Title: PHKB Phosphorylase b kinase regulatory subunit in Bos taurus

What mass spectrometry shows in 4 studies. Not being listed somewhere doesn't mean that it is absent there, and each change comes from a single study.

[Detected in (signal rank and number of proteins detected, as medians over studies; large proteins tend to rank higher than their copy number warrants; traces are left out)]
* longissimus thoracis muscle; no. 110 of 600 (1 study)
* skeletal muscle; no. 150 of 580 (2 studies, 140 to 150)
* arcuate nucleus; no. 1700 of 4300 (1 study)